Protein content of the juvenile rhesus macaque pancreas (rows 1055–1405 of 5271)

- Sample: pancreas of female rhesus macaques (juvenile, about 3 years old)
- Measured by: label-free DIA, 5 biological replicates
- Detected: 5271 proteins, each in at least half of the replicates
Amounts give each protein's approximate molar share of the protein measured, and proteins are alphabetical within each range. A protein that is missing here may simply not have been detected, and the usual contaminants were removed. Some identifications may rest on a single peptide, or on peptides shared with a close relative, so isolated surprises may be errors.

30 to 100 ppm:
- A0A059TER6 – Microtubule-associated protein
- A0A1D5Q0D8
- A0A1D5Q0F3
- A0A1D5Q499
- A0A1D5Q4F5
- A0A1D5Q4Q7
- A0A1D5Q5B5
- A0A1D5Q6J4 – Endoplasmin
- A0A1D5Q7X4
- A0A1D5Q933
- A0A1D5QB71
- A0A1D5QBE1
- A0A1D5QBF8
- A0A1D5QC08
- A0A1D5QE69
- A0A1D5QES7
- A0A1D5QFW7
- A0A1D5QG35
- A0A1D5QIE6
- A0A1D5QIP5
- A0A1D5QKM8
- A0A1D5QKP3
- A0A1D5QKS9
- A0A1D5QL47
- A0A1D5QQM1
- A0A1D5QQR3
- A0A1D5QS47
- A0A1D5QST3
- A0A1D5QTZ3
- A0A1D5QVC7
- A0A1D5QW71
- A0A1D5QWK4
- A0A1D5QWM5
- A0A1D5QY25
- A0A1D5R071
- A0A1D5R0R4
- A0A1D5R167
- A0A1D5R1M9 – S-phase kinase-associated protein 1
- A0A1D5R1Y1
- A0A1D5R4A9
- A0A1D5R4Y8
- A0A1D5R5X7
- A0A1D5R6A7
- A0A1D5R6F9
- A0A1D5R8E2
- A0A1D5RAS0
- A0A1D5RAS1
- A0A1D5RBP3
- A0A1D5RBQ9
- A0A1D5RD80
- A0A1D5RDY2
- A0A1D5RGD0
- A0A1D5RGM3
- A0A1D5RKV9
- A0A1D5RL49
- ACBD3 – Golgi resident protein GCP60
- ACOT4 – palmitoyl-CoA hydrolase
- ACOT9 – Acyl-CoA thioesterase 9
- ACP2 – Lysosomal acid phosphatase
- ACSF3 – Malonate--CoA ligase ACSF3, mitochondrial
- ACSS1 – Acetyl-coenzyme A synthetase
- ACTR1B – Actin related protein 1B
- ACY1 – Aminoacylase-1
- ADD1 – Alpha-adducin
- ADK – Adenosine kinase
- AHRR – Programmed cell death protein 6
- AIMP2 – Aminoacyl tRNA synthase complex-interacting multifunctional protein 2
- ALAD – Delta-aminolevulinic acid dehydratase
- ALDH3A2 – Aldehyde dehydrogenase
- ALG2 – Alpha-1,3/1,6-mannosyltransferase ALG2
- ANP32A – Acidic leucine-rich nuclear phosphoprotein 32 family member
- ANP32B – Acidic leucine-rich nuclear phosphoprotein 32 family member
- AP1M1 – AP-1 complex subunit mu-1
- APEX1 – DNA repair nuclease/redox regulator APEX1
- ARF6 – ADP-ribosylation factor 6
- ARHGAP1 – Rho GTPase-activating protein 1
- ASS1 – Argininosuccinate synthase
- BDH1 – D-beta-hydroxybutyrate dehydrogenase, mitochondrial
- BPHL – Biphenyl hydrolase like
- BTF3L4 – Transcription factor BTF3
- C10orf116 – Adipose specific 2
- C1QBP – Complement component 1 Q subcomponent-binding protein, mitochondrial
- C5 – Complement C5
- CAMK2B – calcium/calmodulin-dependent protein kinase
- CAPS – Calcyphosin
- CARHSP1 – Calcium-regulated heat-stable protein 1
- CBR4 – 3-oxoacyl-[acyl-carrier-protein] reductase
- CD44 – CD44 antigen
- CDK5RAP3 – CDK5 regulatory subunit-associated protein 3
- CDV3 – Protein CDV3 homolog isoform b
- CHMP2A – Charged multivesicular body protein 2A
- CLINT1 – Clathrin interactor 1
- CLU – Clusterin
- CMC2 – COX assembly mitochondrial protein
- CNN2 – Calponin
- COMTD1 – Catechol-O-methyltransferase domain containing 1
- COPG2 – Coatomer subunit gamma
- COX8A – Cytochrome c oxidase subunit 8
- CPA5 – Carboxypeptidase A5
- CRIP2 – Cysteine-rich protein 2
- CTTN – Src substrate cortactin
- CYB5A – Cytochrome b5
- CYB5B – Cytochrome b5 type B
- CYFIP1 – Cytoplasmic FMR1-interacting protein 1 isoform a
- CYP2C93 – Cytochrome P450 family 2 subfamily C member 8
- DCXR – L-xylulose reductase
- DDAH1 – Dimethylarginine dimethylaminohydrolase 1
- DDAH2 – DDAH family member 2, ADMA-independent
- DDB1 – DNA damage-binding protein 1
- DHX15 – ATP-dependent RNA helicase DHX15
- DHX57 – Putative ATP-dependent RNA helicase DHX57
- DPEP1 – Dipeptidase
- DRG1 – Developmentally regulated GTP binding protein 1
- DRG2 – Developmentally-regulated GTP-binding protein 2
- DSP – Desmoplakin
- DUSP3 – Dual specificity protein phosphatase
- EEF1E1 – Eukaryotic translation elongation factor 1 epsilon-1
- EFHD2 – EF-hand domain family member D2
- EFTUD2 – 116 kDa U5 small nuclear ribonucleoprotein component
- EGK_00302 – Kelch domain containing 7A
- EGK_03638 – LIM zinc-binding domain-containing protein
- EGK_04174 – Intraflagellar transport protein 81 homolog
- EGK_04526 – PDZ GRASP-type domain-containing protein
- EGK_04825 – Aspartyl aminopeptidase
- EGK_04932 – Collagen alpha-3(VI) chain
- EGK_05273 – Echinoderm microtubule-associated protein-like 4
- EGK_06285 – Mitochondrial carrier homolog 2
- EGK_06529 – Tripeptidyl-peptidase 1
- EGK_07926 – Fructose-1,6-bisphosphatase isozyme 2
- EGK_09507 – AFG3-like protein 2
- EGK_10413 – Peptidyl-prolyl cis-trans isomerase
- EGK_10563 – 26S proteasome non-ATPase regulatory subunit 8
- EGK_10732 – Translocase of outer mitochondrial membrane 40
- EGK_11172 – Ig-like domain-containing protein
- EGK_11856 – Methylcrotonoyl-CoA carboxylase subunit alpha, mitochondrial
- EGK_13188 – Protein KNP-I
- EGK_14156 – Caldesmon
- EGK_14800 – High mobility group protein HMG-I/HMG-Y
- EGK_16080 – Peptidyl-prolyl cis-trans isomerase
- EGK_18436 – Protein sel-1 homolog 1
- EGK_18628 – Ig-like domain-containing protein
- EGK_18954 – Transcription elongation factor
- EHD1 – EH domain-containing protein 1
- EIF3F – Eukaryotic translation initiation factor 3 subunit F
- EIF3H – Eukaryotic translation initiation factor 3 subunit H
- EMC1 – ER membrane protein complex subunit 1
- EMC6 – ER membrane protein complex subunit 6
- ENPP1 – Ectonucleotide pyrophosphatase/phosphodiesterase family member 1
- ERLEC1 – Endoplasmic reticulum lectin
- F6PU89
- F6PUT7
- F6SAK8
- F6SCE9
- F6STY8
- F6U3G9
- F6VWI4
- F6VZ47
- F6W4A3
- F6W8T6
- F6X1R5
- F6ZWZ7
- F7AZF0
- F7BA07
- F7BA16
- F7C5U8
- F7CSP8
- F7CVX1
- F7DT48
- F7DWN8 – Isochorismatase domain containing 2
- F7F0H8
- F7FG46 – Thioredoxin domain-containing protein 12
- F7GKI2
- F7GWY2
- F7H2K5
- F7HEQ3
- F7HJF7
- F7HTP1
- F7HUG4
- FAH – Fumarylacetoacetase
- FAHD1 – Oxaloacetate tautomerase FAHD1, mitochondrial
- FARSA – Phenylalanine--tRNA ligase alpha subunit
- FEN1 – Flap endonuclease 1
- FIS1 – Claudin
- FKBP4 – peptidylprolyl isomerase
- FLII – Protein flightless-1 homolog
- FLNC – Filamin C
- FN3K – protein-ribulosamine 3-kinase
- FRY – FRY microtubule binding protein
- G7MTQ3
- G7MXQ7
- GC – Vitamin D-binding protein
- GLS – glutaminase
- GNAI3 – G protein subunit alpha i3
- GNMT – Glycine N-methyltransferase
- GPD2 – Glycerol-3-phosphate dehydrogenase
- GPX4 – Glutathione peroxidase
- GSN – Gelsolin
- GSPT1 – G1 to S phase transition 1
- GSS – Glutathione synthetase
- GTF3C4 – Ral transcription factor IIIC subunit 4
- H2AC21 – Histone H2A
- H9H302 – Immunoglobulin lambda variable 3-9
- HEBP1 – Heme-binding protein 1
- HINT2 – Histidine triad nucleotide binding protein 2
- HSD17B4 – Peroxisomal multifunctional enzyme type 2
- HSDL2 – Hydroxysteroid dehydrogenase-like protein 2
- HSPA4 – Heat shock 70 kDa protein 4
- HTATIP2 – Protein arginine N-methyltransferase 3
- I2CYY2
- ICE1 – Interactor of little elongation complex ELL subunit 1
- IDH3G – Isocitrate dehydrogenase [NAD] subunit, mitochondrial
- IMPDH1 – Inosine-5'-monophosphate dehydrogenase
- ITGB1 – Integrin beta
- KHDRBS1 – KH domain-containing, RNA-binding, signal transduction-associated protein 1
- KIF5B – Kinesin-like protein
- KRTCAP2 – Dolichyl-diphosphooligosaccharide--protein glycosyltransferase subunit KCP2
- LACTB2 – Endoribonuclease LACTB2
- LARP4 – La ribonucleoprotein 4
- LARS – Leucine--tRNA ligase, cytoplasmic
- LOC697670 – Endosome/lysosome-associated apoptosis and autophagy regulator 1
- LOC702125 – AAA+ ATPase domain-containing protein
- LOC706480 – Nucleosome assembly protein 1-like 1
- LOC711690 – Prostaglandin reductase 1
- LRIG1 – Leucine rich repeats and immunoglobulin like domains 1
- LRPPRC – Leucine-rich PPR motif-containing protein, mitochondrial
- LRRC47 – Leucine-rich repeat-containing protein 47
- LSM7 – U6 snRNA-associated Sm-like protein LSm7
- MAGOH – Protein mago nashi homolog
- MEIOC – Meiosis specific with coiled-coil domain
- MGAT2 – Alpha-1,6-mannosyl-glycoprotein 2-beta-N-acetylglucosaminyltransferase
- MRPL45 – Large ribosomal subunit protein mL45
- MRPS36 – 28S ribosomal protein S36, mitochondrial
- MRRF – Ribosome-recycling factor, mitochondrial
- MSN – Moesin
- MTAP – S-methyl-5'-thioadenosine phosphorylase
- MTDH – Metadherin
- MUC1 – Mucin-1
- MYH10 – Myosin-10
- MYO1C – Unconventional myosin-Ic
- NAP1L4 – Nucleosome assembly protein 1 like 4
- NAPA – Alpha-soluble NSF attachment protein
- ND3 – NADH-ubiquinone oxidoreductase chain 3
- NDUFA11 – NADH dehydrogenase [ubiquinone] 1 alpha subcomplex subunit 11
- NDUFA12 – NADH dehydrogenase [ubiquinone] 1 alpha subcomplex subunit 12
- NDUFA13 – NADH dehydrogenase [ubiquinone] 1 alpha subcomplex subunit 13
- NDUFA5 – NADH dehydrogenase [ubiquinone] 1 alpha subcomplex subunit 5
- NDUFB3 – NADH dehydrogenase [ubiquinone] 1 beta subcomplex subunit 3
- NIT2 – Omega-amidase NIT2
- NME3 – Nucleoside diphosphate kinase
- NOP58 – Nucleolar protein 58
- NOS1 – Nitric oxide synthase 1
- NSDHL – Sterol-4-alpha-carboxylate 3-dehydrogenase, decarboxylating
- NUDC – Nuclear migration protein nudC
- OAT – Ornithine aminotransferase
- OPLAH – 5-oxoprolinase, ATP-hydrolysing
- OXSR1 – Serine/threonine-protein kinase OSR1
- PACSIN2 – ADP ribosylation factor GTPase activating protein 3
- PAICS – Bifunctional phosphoribosylaminoimidazole carboxylase/phosphoribosylaminoimidazole succinocarboxamide synthetase
- PAPSS1 – Bifunctional 3'-phosphoadenosine 5'-phosphosulfate synthase 1
- PCCA – Propionyl-CoA carboxylase alpha chain, mitochondrial
- PCMT1 – Protein-L-isoaspartate O-methyltransferase
- PCYT2 – Ethanolamine-phosphate cytidylyltransferase
- PDCD6IP – Programmed cell death 6-interacting protein
- PDLIM1 – PDZ and LIM domain 1
- PDXDC1 – Pyridoxal-dependent decarboxylase domain-containing protein 1
- PGD – 6-phosphogluconate dehydrogenase, decarboxylating
- PLEC – Plectin
- PLEKHA5 – Pleckstrin homology domain containing A5
- PLG – Plasminogen
- PLS1 – Plastin 1
- POR – NADPH--cytochrome P450 reductase
- PPA2 – Inorganic pyrophosphatase
- PPP1CA – Serine/threonine-protein phosphatase
- PPP3CA – Serine/threonine-protein phosphatase
- PPP6R2 – Protein phosphatase 6 regulatory subunit 2
- PRAF2 – PRA1 family protein
- PREP – Prolyl endopeptidase
- PRKACB – cAMP-dependent protein kinase
- PRXL2A – Peroxiredoxin-like 2A
- PSMB2 – Proteasome subunit beta
- PSMB5 – Proteasome subunit beta
- PSMB7 – Proteasome subunit beta
- PSMC5 – 26S proteasome regulatory subunit 8
- PSMC6 – 26S proteasome regulatory subunit 10B
- PSMD1 – 26S proteasome non-ATPase regulatory subunit 1
- PSMD11 – 26S proteasome non-ATPase regulatory subunit 11
- PSMD12 – 26S proteasome non-ATPase regulatory subunit 12
- PSMD2 – 26S proteasome non-ATPase regulatory subunit 2
- PSME2 – Proteasome activator complex subunit 2
- PSMF1 – Proteasome inhibitor PI31 subunit
- PTER – N-acetyltaurine hydrolase
- PYGL – Alpha-1,4 glucan phosphorylase
- QDPR – Dihydropteridine reductase
- RAB43 – Ras-related protein Rab-43
- RAB8A – small monomeric GTPase
- RAD23B – UV excision repair protein RAD23
- RBBP9 – Serine hydrolase RBBP9
- RBM8A – RNA-binding protein 8A
- REG1A – Lithostathine-1-alpha
- RER1 – Protein RER1
- RHEB – GTP-binding protein Rheb
- RNPEP – Aminopeptidase B
- SACM1L – Phosphatidylinositol-3-phosphatase SAC1
- SCAMP3 – Secretory carrier-associated membrane protein
- SCCPDH – Saccharopine dehydrogenase-like oxidoreductase
- SCFD1 – Sec1 family domain-containing protein 1
- SCLY – Selenocysteine lyase
- SCP2 – Sterol carrier protein 2
- SCRN2 – Secernin-2
- SEC23IP – SEC23-interacting protein
- SEC24A – SEC24 homolog A, COPII coat complex component
- SEPT7 – Septin
- SERPINA3 – Alpha-1-antichymotrypsin
- SERPINB6 – Serpin B6
- SERPINB9 – Serpin B9
- SFXN3 – Sidoreflexin
- SLC25A1 – Tricarboxylate transport protein, mitochondrial
- SLC7A1 – High affinity cationic amino acid transporter 1
- SNRPA1 – Small nuclear ribonucleoprotein polypeptide A'
- SNRPB – Small nuclear ribonucleoprotein-associated protein
- SNX1 – Sorting nexin-1
- SNX3 – Sorting nexin-3
- SNX9 – Sorting nexin
- SPTAN1 – Spectrin alpha chain, non-erythrocytic 1
- SPTBN1 – Spectrin beta chain
- STRBP – Spermatid perinuclear RNA-binding protein
- STX7 – Syntaxin-7
- TBC1D13 – TBC1 domain family member 13
- TBC1D9B – TBC1 domain family member 9B
- TECR – Very-long-chain enoyl-CoA reductase
- TIMM10 – Mitochondrial import inner membrane translocase subunit
- TMED4 – Transmembrane emp24 domain-containing protein 4
- TMOD3 – Tropomodulin-3
- TMPO – Thymopoietin
- TPD52 – Tumor protein D52 isoform 2
- TPM2 – Tropomyosin 2
- TRIM25 – E3 ubiquitin/ISG15 ligase TRIM25
- TRIM28 – Transcription intermediary factor 1-beta
- TTBK2 – Tau tubulin kinase 2
- TTC38 – Tetratricopeptide repeat protein 38
- TUBA1B – Tubulin alpha chain
- TXNRD2 – thioredoxin-disulfide reductase (NADPH)
- U2SURP – U2 snRNP-associated SURP motif-containing protein
- UBA5 – Ubiquitin-like modifier-activating enzyme 5
- UBE2I – Ubiquitin conjugating enzyme E2 I
- UFL1 – E3 UFM1-protein ligase 1
- VWA5A – von Willebrand factor A domain-containing protein 5A
- YIPF5 – Protein YIPF
- YIPF6 – Protein YIPF
- ZADH2 – 15-oxoprostaglandin 13-reductase
- ZBED1 – Polyprenol dehydrogenase